PLEKHM1, Pleckstrin homology domain-containing family M member 1 in Homo sapiens

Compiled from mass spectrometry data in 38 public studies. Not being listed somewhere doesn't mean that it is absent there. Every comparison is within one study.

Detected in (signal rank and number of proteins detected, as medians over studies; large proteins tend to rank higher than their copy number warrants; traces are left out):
- organotypic epidermis | rank 2700 of 6700 (1 study)
- bronchial epithelial cells | rank 3200 of 5500 (1 study)
- bronchial epithelial cells (Homo sapiens with Severe acute respiratory syndrome-related coronavirus) | rank 3300 of 5400 (1 study)
- skin organoid epidermis | rank 3900 of 7100 (1 study)
- HCCLM3 cells | rank 3600 of 5800 (1 study)
- bronchial epithelial cells (Homo sapiens with Severe acute respiratory syndrome coronavirus 2) | rank 3500 of 5400 (1 study)
- D283 Med cells | rank 4700 of 9600 (1 study)
- iPSC-derived macrophages | rank 4700 of 9100 (1 study)
- lung endothelial cells | rank 4500 of 8500 (1 study)
- LM2 cells | rank 4200 of 7100 (1 study)
- blood outgrowth endothelial cells | rank 4700 of 8300 (1 study)
- brain endothelial cells | rank 4800 of 8500 (1 study)
- renal proximal tubular epithelial cells | rank 4200 of 6400 (1 study)
- kidney endothelial cells | rank 4800 of 8500 (1 study)
- renal proximal tubular epithelial cells (Homo sapiens with BK polyomavirus) | rank 4200 of 6400 (1 study)
- LS180 cells | rank 5500 of 11000 (1 study)
- aortic endothelial cells | rank 4900 of 8600 (1 study)
- cardiac endothelial cells | rank 4900 of 8400 (1 study)
- liver endothelial cells | rank 4900 of 8400 (1 study)
- HUVEC | rank 4700 of 7300 (2 studies, 4000 to 5500)
- kidney tubular epithelial cells | rank 5700 of 9200 (1 study)
- DLD-1 cells | rank 5600 of 8100 (2 studies, 4500 to 6700)
- PC-3 cells | rank 5900 of 9000 (1 study)
- HMC3 cells | rank 5700 of 8200 (1 study)
- HCT116 cells | rank 6700 of 11000 (1 study)
- 1321N1 cells | rank 6800 of 11000 (1 study)
- SK-MEL-28 cells | rank 7400 of 11000 (1 study)

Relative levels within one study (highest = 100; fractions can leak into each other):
- TALL-104 cells 100, COG-LL-332h cells 94, RPMI-8402 cells 80, MOLT-3 cells 76, down to REH cells 44

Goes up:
- DZNep vs vehicle, SARS-CoV-2 infected — primary normal human bronchial epithelial cells (NHBE) grown in culture — 1.6× (n=6)
- Torin plus ATR inhibitor vs Torin alone — cultured human cells (FamC set) — 1.9× (n=4)
- Torin plus ATR inhibitor vs Torin alone — cultured human cells (FamB set) — 1.8× (n=4)
- auxin-induced UPF1 depletion (24 h) vs DMSO — human HCT116 cells with auxin-inducible degron-tagged UPF1 — 1.6× (n=4)
- replicative senescent vs proliferative, both ATP-supplemented — NP-40-soluble fraction of human IMR90 lung fibroblasts — 1.9× (n=4)
- hydrogen peroxide (2 h, lysed 24 h later) vs untreated — proliferative early-passage human IMR90 lung fibroblasts — 1.7× (n=3)
- day 1 vs day 0 of neuronal differentiation — H9 human embryonic stem cells differentiating into induced neurons by NGN2 induction — 1.7× (n=2)
- day 2 vs day 0 of neuronal differentiation — H9 human embryonic stem cells differentiating into induced neurons by NGN2 induction — 2.1× (n=2)
- day 4 vs day 0 of neuronal differentiation — H9 human embryonic stem cells differentiating into induced neurons by NGN2 induction — 1.3× (n=2)
- day 8 vs day 0 of neuronal differentiation — H9 human embryonic stem cells differentiating into induced neurons by NGN2 induction — 1.4× (n=2); this study has 2 more such comparisons
- day 17 of differentiation vs day 0 iPSCs — human Ff-I01 iPSCs differentiated into hepatocyte-like cells in 2D culture — 3.1× (n=2)
- day 21 of differentiation vs day 0 iPSCs — human Ff-I01 iPSCs differentiated into hepatocyte-like cells in 2D culture — 3.6× (n=3)
- CD44 siRNA knockdown vs control — human MDA-MB-231 breast cancer cells — 1.4× (n=3)
- palbociclib (7 days) vs DMSO, in serum-containing medium — human MDA-MB-231 breast cancer cells — 1.4× (n=2)
- hypoxia vs normoxia, both at pH 6.4 — human SW1222 colorectal cancer cells — 1.8× (n=3)
- acidic pH 6.4 vs pH 7.4, both in hypoxia — human SW1222 colorectal cancer cells — 1.6× (n=3)
- TBXT-inhibiting DARPin D4 vs control DARPin E3_5, both with non-targeting sgRNA — human UM-Chor1 chordoma cells expressing Cas9 — 1.6× (n=3)
- TBXT-inhibiting DARPin D4 vs control DARPin E3_5, both with IGFBP3 knockout — human UM-Chor1 chordoma cells expressing Cas9 — 1.5× (n=3)

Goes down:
- EBV infection (4 days) vs uninfected — primary B cells isolated from human peripheral blood and cultured — 1.9× (n=3)
- EBV infection (7 days) vs uninfected — primary B cells isolated from human peripheral blood and cultured — 1.7× (n=3)
- EBV infection (14 days) vs uninfected — primary B cells isolated from human peripheral blood and cultured — 1.7× (n=3)
- CB093 (24 h) vs DMSO — human HCT-116 colon cancer cells — 2.2× (n=4)
- iPSC 201B7 vs parental dermal fibroblasts — human induced pluripotent stem cells 201B7 vs human dermal fibroblasts HDF1388 in culture — quantified only in Fibroblasts (n=3)
- ATP6V1E1 knockdown vs non-targeting control — lysosomes isolated by Lyso-IP from human K562 CRISPRi cells (total lysosomal extract) — 1.7× (n=3)
- compound T (48 h) vs DMSO — human LNCaP cells — 2.7× (n=3)
- E14 (1 µM, 18 h) vs DMSO — human MM.1S multiple myeloma cells — 2.3× (n=4)

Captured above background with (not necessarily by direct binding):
- TurboID-TMEM192 vs cytosolic TurboID-NES, both after starvation and replenishment — streptavidin pull-downs of biotinylated proteins from human Flp-In T-REx 293 cells expressing TurboID fusions — quantified only in TMEM192 replenished (n=3)

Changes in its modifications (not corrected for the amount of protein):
- S219 phosphorylation (Q9Y4G2): 10% serum (10 min) vs untreated — human HaCaT cells — 1.7× higher (n=4)
- S432 phosphorylation (Q9Y4G2): Salmonella infection (2 h) vs uninfected — human HCT116 cells — 1.8× higher (n=3)
- S432 phosphorylation (Q9Y4G2): cisplatin for 24 h vs untreated, V5-CT45 cells — human OVCAR5 ovarian cancer cells — 1.5× higher (n=4)
- S432 phosphorylation (Q9Y4G2): USP7 inhibitor (2 h) vs untreated — human retinal pigment epithelial cells — 3× higher (n=3)
- S432 phosphorylation (Q9Y4G2): USP7 inhibitor (4 h) vs untreated — human retinal pigment epithelial cells — 3.1× higher (n=2)
- S435 phosphorylation (Q9Y4G2): 10% serum (10 min) vs untreated — human cardiac myocytes (HCM) in culture — 3.3× higher (n=4)
- S435 phosphorylation (Q9Y4G2): 10% serum (10 min) vs untreated — human DLD-1 cells — 110× higher (n=4)
- S435 phosphorylation (Q9Y4G2): 10% serum (10 min) vs untreated — human HaCaT cells — 1.6× higher (n=4)
- S435 phosphorylation (Q9Y4G2): 10% serum (10 min) vs untreated — human ML-1 cells — 31× higher (n=4)
- S435 phosphorylation (Q9Y4G2): USP7 inhibitor (2 h) vs untreated — human retinal pigment epithelial cells — 2× higher (n=3)
- S435 phosphorylation (Q9Y4G2): USP7 inhibitor (4 h) vs untreated — human retinal pigment epithelial cells — 2.1× higher (n=2)
- S482 phosphorylation (Q9Y4G2): bFGF (50 ng/ml, 5 min) vs PBS, both with Prostetin pretreatment — human D425 medulloblastoma cells — 1.3× higher (n=3)
- S482 phosphorylation (Q9Y4G2): 10% serum (10 min) vs untreated — human ML-1 cells — 3.8× higher (n=4)
- S482 phosphorylation (Q9Y4G2): USP7 inhibitor (2 h) vs untreated — human retinal pigment epithelial cells — 1.4× higher (n=3)
- S482 phosphorylation (Q9Y4G2): USP7 inhibitor (4 h) vs untreated — human retinal pigment epithelial cells — 1.3× higher (n=2)
- S482 phosphorylation (Q9Y4G2): DYRK1B-SFB overexpression (doxycycline, 36 h) vs DYRK1B control line — human RPE1 epithelial cells — 1.5× higher (n=2)
- S482 phosphorylation (Q9Y4G2): DYRK1A(WT)-SFB overexpression vs parental — human RPE-1 retinal pigment epithelial cells — 1.6× lower (n=4)
- S482 phosphorylation (Q9Y4G2): kinase-dead DYRK1A(K188R)-SFB vs wild-type DYRK1A-SFB overexpression — human RPE-1 retinal pigment epithelial cells — 1.5× higher (n=4)
- S529 phosphorylation (Q9Y4G2): 10% serum (10 min) vs untreated — human BT-474 cells — 49× higher (n=4)
- S529 phosphorylation (Q9Y4G2): 10% serum (10 min) vs untreated — human cardiac myocytes (HCM) in culture — 1.6× higher (n=4)
- S529 phosphorylation (Q9Y4G2): 10% serum (10 min) vs untreated — human ML-1 cells — 2.9× higher (n=4)
- T434 phosphorylation (Q9Y4G2): USP7 inhibitor (2 h) vs untreated — human retinal pigment epithelial cells — 1.3× higher (n=3)